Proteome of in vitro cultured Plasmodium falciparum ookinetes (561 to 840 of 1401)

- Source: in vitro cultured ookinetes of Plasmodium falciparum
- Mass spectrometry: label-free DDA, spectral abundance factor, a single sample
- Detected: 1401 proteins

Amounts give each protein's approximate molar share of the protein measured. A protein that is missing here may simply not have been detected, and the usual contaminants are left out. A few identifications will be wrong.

rank	symbol	name	amount (%)
561	DTD	D-aminoacyl-tRNA deacylase	0.031
562	RPL34	60S ribosomal protein L34	0.031
563	GCN20	protein GCN20	0.031
564	PARE	prodrug activation and resistance esterase	0.031
565	PKG	cGMP-dependent protein kinase	0.031
566	SIP	stripes inner membrane complex protein, putative	0.031
567	DDX1	ATP-dependent RNA helicase DDX1, putative	0.031
568	PFE1445c	T-cell immunomodulatory protein homolog	0.031
569	P28	ookinete surface protein P28	0.031
570	RPL32	60S ribosomal protein L32	0.031
571	VMP1	vacuole membrane protein 1, putative	0.03
572	PNPase	4-nitrophenylphosphatase	0.03
573	KIC3	protein KIC3	0.03
574	NAB2	nuclear polyadenylated RNA-binding protein NAB2, putative	0.03
575	MSP9	Merozoite surface protein 9	0.03
576	Sir2A	NAD-dependent protein deacylase Sir2A	0.03
577	CK2beta2	casein kinase II beta chain	0.03
578	CAF40	protein CAF40, putative	0.03
579	CAM	calmodulin	0.03
580	GAMA	GPI-anchored micronemal antigen	0.03
581	GAC	glideosome-associated connector	0.03
582	SEY1	Protein SEY1 homolog	0.03
583	MyoA	Myosin-A	0.03
584	PPM11	protein phosphatase PPM11, putative	0.03
585	NSF	N-ethylmaleimide-sensitive fusion protein	0.03
586	I2	protein phosphatase inhibitor 2	0.029
587	PTEX150	translocon component PTEX150	0.029
588	COX5B	cytochrome c oxidase subunit 5B, putative	0.029
589	MSH6	DNA mismatch repair protein MSH6, putative	0.029
590	SEMP1	small exported membrane protein 1	0.029
591	ADCL	aminodeoxychorismate lyase	0.029
592	SRP68	signal recognition particle subunit SRP68, putative	0.029
593	SF3B3	splicing factor 3B subunit 3, putative	0.029
594	CLAG3.1	Cytoadherence-linked asexual protein 3.1	0.029
595	EF-1delta	elongation factor 1-delta, putative	0.029
596	CARP	clustered-asparagine-rich protein	0.028
597	RAB5a	ras-related protein Rab-5A	0.028
598	COX2A	cytochrome c oxidase subunit 2A, putative	0.028
599	ERO1	endoplasmic reticulum oxidoreductin, putative	0.028
600	RNF1	RING finger protein RNF1	0.028
601	ATPTG15	ATP synthase-associated protein, putative	0.028
602	PFS230P	Male gametocyte surface protein P230p	0.028
603	CAF1B	chromatin assembly factor 1 subunit B, putative	0.028
604	GS	glutathione synthetase	0.028
605	PPM5	protein phosphatase PPM5, putative	0.027
606	NOT5	CCR4-NOT transcription complex subunit 5, putative	0.027
607	UIS2	serine/threonine protein phosphatase UIS2, putative	0.027
608	HUB1	ubiquitin-like modifier HUB1, putative	0.027
609	PFD0685c	Structural maintenance of chromosomes protein 3 homolog	0.027
610	PHB1	prohibitin 1	0.027
611	Kelch13	kelch protein K13	0.027
612	U2AF2	splicing factor U2AF large subunit, putative	0.027
613	SNRPA1	U2 small nuclear ribonucleoprotein A', putative	0.027
614	MAL7P1.162	Dynein heavy chain-like protein 1	0.027
615	PF11_0207	Uncharacterized protein PF3D7_1120000	0.027
616	VPS2	vacuolar protein sorting-associated protein 2, putative	0.027
617	SNRPB2	U2 small nuclear ribonucleoprotein B'', putative	0.027
618	GEXP12	Plasmodium exported protein (PHISTc), unknown function	0.026
619	BET3	trafficking protein particle complex subunit 3, putative	0.026
620	PPPK-DHPS	hydroxymethyldihydropterin pyrophosphokinase-dihydropteroate synthase	0.026
621	SulP	inorganic anion exchanger, inorganic anion antiporter	0.026
622	CYT1	cytochrome c1, heme protein, mitochondrial, putative	0.026
623	GPI16	GPI transamidase component GPI16, putative	0.026
624	FANCJ	FANCJ-like helicase, putative	0.026
625	RPB2	DNA-directed RNA polymerase II subunit RPB2, putative	0.026
626	SMC1	structural maintenance of chromosomes protein 1	0.026
627	PF14_0444	Uncharacterized protein PF3D7_1446700	0.026
628	PNKP	bifunctional polynucleotide phosphatase/kinase	0.026
629	QCR9	cytochrome b-c1 complex subunit 9, putative	0.025
630	NSM	sphingomyelin phosphodiesterase	0.025
631	TOM22	mitochondrial import receptor subunit TOM22, putative	0.025
632	GAK	GTP:AMP phosphotransferase	0.025
633	APE1	DNA-(apurinic or apyrimidinic site) endonuclease	0.025
634	CAF1A	chromatin assembly factor 1 subunit A	0.025
635	RPB7	DNA-directed RNA polymerase II subunit RPB7, putative	0.025
636	CEPT	choline/ethanolaminephosphotransferase, putative	0.025
637	PPM7	protein phosphatase PPM7, putative	0.025
638	NADSYN	glutamine-dependent NAD(+) synthetase, putative	0.025
639	UDG	uracil-DNA glycosylase	0.025
640	ARP1	actin-related protein ARP1, putative	0.025
641	SRSF12	serine/arginine-rich splicing factor 12	0.025
642	MDR2	multidrug resistance protein 2	0.025
643	SUMO	small ubiquitin-related modifier	0.024
644	EB1	end-binding protein 1	0.024
645	NAPRT	nicotinate phosphoribosyltransferase, putative	0.024
646	AP1S	AP-1 complex subunit sigma, putative	0.024
647	TatD	TatD-like deoxyribonuclease	0.024
648	SDHB	succinate dehydrogenase [ubiquinone] iron-sulfur subunit, mitochondrial	0.024
649	PMP1	plasma membrane protein 1, putative	0.024
650	VPS45	vacuolar protein sorting-associated protein 45	0.024
651	SNRNP40	U5 small nuclear ribonucleoprotein 40 kDa protein, putative	0.024
652	GBP130	Glycophorin-binding protein 130	0.024
653	DDX60	ATP-dependent RNA helicase DDX60, putative	0.024
654	SNRPE	small nuclear ribonucleoprotein E, putative	0.024
655	ROMO1	reactive oxygen species modulator 1, putative	0.024
656	CBP20	nuclear cap-binding protein subunit 2, putative	0.024
657	NAT8	N-acetyltransferase, GNAT family	0.024
658	BDP1	bromodomain protein 1	0.024
659	CCDC124	coiled-coil domain-containing protein 124, putative	0.024
660	SPC25	kinetochore protein SPC25, putative	0.024
661	PRPF8	pre-mRNA-processing-splicing factor 8, putative	0.024
662	RPB3	DNA-directed RNA polymerase II subunit RPB3, putative	0.023
663	ClpY	ATP-dependent protease ATPase subunit ClpY	0.023
664	PAIP1	polyadenylate-binding protein-interacting protein 1, putative	0.023
665	ALYREF	THO complex subunit 4, putative	0.023
666	CBP2	CX3CL1-binding protein 2	0.023
667	MSH2-2	DNA mismatch repair protein MSH2, putative	0.023
668	PF07_0047	Putative cell division cycle ATPase	0.023
669	EMC8	ER membrane protein complex subunit 8, putative	0.022
670	TRA2B	transformer-2 protein homolog beta, putative	0.022
671	LRR14.1	leucine-rich repeat protein	0.022
672	HDAC1	histone deacetylase 1	0.022
673	CDC6	cell division control protein 6, putative	0.022
674	DPAP2	dipeptidyl aminopeptidase 2	0.022
675	NT4	nucleoside transporter 4	0.022
676	SEC12	guanine nucleotide-exchange factor SEC12	0.022
677	SUA5	threonylcarbamoyl-AMP synthase, putative	0.022
678	HCS2	biotin--protein ligase 2	0.022
679	PTPS	6-pyruvoyltetrahydropterin synthase	0.022
680	PHIL1	photosensitized INA-labeled protein PHIL1	0.022
681	TIM9	mitochondrial import inner membrane translocase subunit TIM9, putative	0.022
682	RPS27	40S ribosomal protein S27	0.022
683	ATX3	ataxin-3, putative	0.022
684	PUF1	mRNA-binding protein PUF1	0.021
685	1-CysPxn	1-cys peroxiredoxin	0.021
686	FCP	FYVE and coiled-coil domain-containing protein	0.021
687	SR-MG	alternative splicing factor SR-MG, putative	0.021
688	NIP7	60S ribosome subunit biogenesis protein NIP7, putative	0.021
689	IMP2	IMP1-like protein, putative	0.021
690	GST	Glutathione S-transferase	0.021
691	HSP40	heat shock protein 40, type II, co-chaperone J domain protein JDP	0.021
692	RER1	protein RER1, putative	0.021
693	GAT	glycerol-3-phosphate 1-O-acyltransferase	0.021
694	BRR2	pre-mRNA-splicing helicase BRR2, putative	0.021
695	NUP269	nucleoporin NUP269, putative	0.021
696	MIT3	CorA-like Mg2+ transporter protein, putative	0.02
697	EIF5	eukaryotic translation initiation factor 5, putative	0.02
698	ASF1	histone chaperone ASF1	0.02
699	AP1M1	AP-1 complex subunit mu-1	0.02
700	HMGB4	high mobility group protein B4, putative	0.02
701	AK2	Adenylate kinase 2	0.02
702	APN1	Apurinic-apyrimidinic endonuclease 1	0.02
703	VFT1	VFT protein	0.02
704	TUFA	elongation factor Tu	0.02
705	PhLP1	phosducin-like protein 1, putative	0.02
706	CTR1	copper transporter	0.02
707	SYN13	syntaxin, Qa-SNARE family	0.02
708	PIH1	PIH1 domain-containing protein, putative	0.02
709	UFD1	ubiquitin fusion degradation protein 1, putative	0.02
710	SF3A1	splicing factor 3A subunit 1, putative	0.02
711	SAM50	sorting assembly machinery 50 kDa subunit, putative	0.02
712	COQ5	2-methoxy-6-polyprenyl-1,4-benzoquinol methylase, mitochondrial, putative	0.019
713	UBA2	SUMO-activating enzyme subunit 2	0.019
714	RAD23	DNA repair protein RAD23, putative	0.019
715	BUD32	EKC/KEOPS complex subunit BUD32	0.019
716	MD1	male development protein MD1	0.019
717	PRMT5	protein arginine N-methyltransferase 5, putative	0.019
718	SRP72	signal recognition particle subunit SRP72, putative	0.019
719	SHLP1	shewanella-like protein phosphatase 1, putative	0.019
720	SOC1	protein SOC1, putative	0.019
721	MAL13P1.96	Structural maintenance of chromosomes protein 2	0.019
722	PET117	protein PET117, putative	0.019
723	PEPCK	phosphoenolpyruvate carboxykinase	0.019
724	PRP43	pre-mRNA-splicing factor ATP-dependent RNA helicase PRP43, putative	0.019
725	CPN20	20 kDa chaperonin	0.019
726	SPP	signal peptide peptidase	0.019
727	SF3B6	splicing factor 3B subunit 6, putative	0.019
728	PTH2	peptidyl-tRNA hydrolase 2, putative	0.019
729	HDA1	histone deacetylase, putative	0.019
730	GDPD	glycerophosphodiester phosphodiesterase	0.019
731	AKLP2	Inactive adenylate kinase	0.019
732	PF3D7_0210200	Uncharacterized protein PF3D7_0210200	0.019
733	EMC6	ER membrane protein complex subunit 6, putative	0.019
734	DDX23	ATP-dependent RNA helicase DDX23, putative	0.018
735	TRX2	Thioredoxin 2	0.018
736	Pfg17	conserved Plasmodium protein, unknown function	0.018
737	PFF0160c	Dihydroorotate dehydrogenase (quinone), mitochondrial	0.018
738	ORC2	origin recognition complex subunit 2	0.018
739	ARP4	actin-related protein ARP4	0.018
740	MC-2TM	Pfmc-2TM Maurer's cleft two transmembrane protein	0.018
741	TFG2	transcription initiation factor IIF subunit beta, putative	0.018
742	ACS12	acyl-CoA synthetase	0.018
743	EMC3	ER membrane protein complex subunit 3, putative	0.018
744	SEC13	protein transport protein SEC13	0.018
745	ApiCOX14	cytochrome c oxidase subunit ApiCOX14, putative	0.018
746	DPM1	dolichol-phosphate mannosyltransferase	0.018
747	KLP8	kinesin-13, putative	0.018
748	STU2	protein STU2, putative	0.018
749	SMN	survival motor neuron-like protein	0.018
750	SMC4	structural maintenance of chromosomes protein 4, putative	0.018
751	ATrx1	thioredoxin-like protein, putative	0.018
752	GECO	gametocyte erythrocyte cytosolic protein	0.018
753	PIESP2	parasite-infected erythrocyte surface protein	0.017
754	PF11_0455	Coiled-coil domain-containing protein PF3D7_1144200	0.017
755	NBP35	cytosolic Fe-S cluster assembly factor NBP35, putative	0.017
756	PDI-14	protein disulfide-isomerase	0.017
757	TPK	thiamine pyrophosphokinase	0.017
758	CEN2	centrin-2	0.017
759	WDR92	WD repeat-containing protein 92, putative	0.017
760	UBE4B	ubiquitin conjugation factor E4 B, putative	0.017
761	ORC5	Origin recognition complex subunit 5	0.017
762	ApiCOX13	cytochrome c oxidase subunit ApiCOX13, putative	0.017
763	GP2	golgi protein 2	0.017
764	TRAM	translocation associated membrane protein, putative	0.017
765	USP39	U4/U6.U5 tri-snRNP-associated protein 2, putative	0.017
766	LytB	4-hydroxy-3-methylbut-2-enyl diphosphate reductase, apicoplast	0.017
767	AKIT7	apicomplexan kinetochore protein 7, putative	0.017
768	SF3A3	splicing factor 3A subunit 3, putative	0.017
769	MAF1	repressor of RNA polymerase III transcription MAF1	0.017
770	LRR5	leucine-rich repeat protein	0.017
771	MED4	mediator of RNA polymerase II transcription subunit 4, putative	0.017
772	C4AP3	respiratory chain complex 4 associated protein 3	0.017
773	SRSF4	serine/arginine-rich splicing factor 4	0.017
774	OMPDC	orotidine 5'-phosphate decarboxylase	0.017
775	ISWI	ISWI chromatin-remodeling complex ATPase	0.016
776	WDR65	WD repeat-containing protein 65, putative	0.016
777	IMC1g	inner membrane complex protein 1g	0.016
778	CIA1	cytosolic iron-sulfur protein assembly protein 1, putative	0.016
779	RPS21	40S ribosomal protein S21	0.016
780	MORC	MORC family protein	0.016
781	YVH1	Dual specificity protein phosphatase YVH1	0.016
782	DPH5	diphthine methyl ester synthase, putative	0.016
783	PLP2	perforin-like protein 2	0.016
784	SCO1	protein SCO1, putative	0.016
785	RPB9	DNA-directed RNA polymerase II subunit RPB9, putative	0.016
786	Cap380	oocyst capsule protein Cap380	0.016
787	DCP1	mRNA-decapping enzyme subunit 1, putative	0.016
788	HAD4	haloacid dehalogenase-like hydrolase, putative	0.016
789	TopoI	topoisomerase I	0.016
790	COX2B	cytochrome c oxidase subunit 2B, putative	0.016
791	TIM50	mitochondrial import inner membrane translocase subunit TIM50, putative	0.015
792	VPS4	vacuolar protein sorting-associated protein 4	0.015
793	RPB1	DNA-directed RNA polymerase II subunit RPB1	0.015
794	PEX22	peroxisome assembly protein 22, putative	0.015
795	RESA	ring-infected erythrocyte surface antigen	0.015
796	RBM25	RNA-binding protein 25, putative	0.015
797	MISFIT	nuclear formin-like protein MISFIT, putative	0.015
798	SEC28	coatomer subunit epsilon, putative	0.015
799	ACAS	acetyl-CoA synthetase	0.015
800	CPN10	10 kDa chaperonin	0.015
801	NSUN3	RNA cytosine C(5)-methyltransferase, putative	0.015
802	ClpQ	ATP-dependent protease subunit ClpQ	0.015
803	ETRAMP10.2	early transcribed membrane protein 10.2	0.015
804	SWIB	SWI/SNF-related matrix-associated actin-dependent regulator of chromatin	0.015
805	SNF2L	chromatin remodeling protein	0.015
806	ORC4	origin recognition complex subunit 4, putative	0.015
807	EIF4G	Asparagine-rich protein	0.015
808	DPY19	Dpy-19-like C-mannosyltransferase	0.015
809	CLF1	pre-mRNA-splicing factor CLF1, putative	0.015
810	LRR10	leucine-rich repeat protein	0.015
811	MAL8P1.12	Uncharacterized protein MAL8P1.12	0.015
812	PX1	phosphoinositide-binding protein PX1	0.015
813	RRP40	exosome complex component RRP40, putative	0.015
814	ARP	conserved Plasmodium protein, unknown function	0.015
815	TRAPPC5	trafficking protein particle complex subunit 5, putative	0.015
816	RRP4	exosome complex component RRP4	0.014
817	NDC80	kinetochore protein NDC80	0.014
818	YTH2	YTH domain-containing protein 2	0.014
819	SF1	splicing factor 1	0.014
820	KIC2	protein KIC2	0.014
821	WDR26	WD repeat-containing protein 26, putative	0.014
822	PRP2	pre-mRNA-splicing factor ATP-dependent RNA helicase PRP2, putative	0.014
823	GCN1	translational activator GCN1, putative	0.014
824	OTU	OTU-like cysteine protease	0.014
825	ABCK1	ABC1 family, putative	0.014
826	PK9	serine/threonine protein kinase PK9	0.014
827	WDR66	WD repeat-containing protein 66, putative	0.014
828	TRAPPC4	trafficking protein particle complex subunit 4, putative	0.014
829	PPP6	serine/threonine protein phosphatase 6, putative	0.014
830	CSL4	exosome complex component CSL4, putative	0.014
831	C3AP2	respiratory chain complex 3 associated protein 2	0.014
832	GEXP08	alpha/beta hydrolase, putative	0.014
833	AKIT6	apicomplexan kinetochore protein 6, putative	0.014
834	RSA4	ribosome assembly protein 4, putative	0.013
835	DHHC1	palmitoyltransferase DHHC1	0.013
836	TIM23	mitochondrial import inner membrane translocase subunit TIM23, putative	0.013
837	TEX1	Trophozoite exported protein 1	0.013
838	COX17	cytochrome c oxidase copper chaperone, putative	0.013
839	ISY1	pre-mRNA-splicing factor ISY1, putative	0.013
840	DIS3	exosome complex exonuclease RRP44	0.013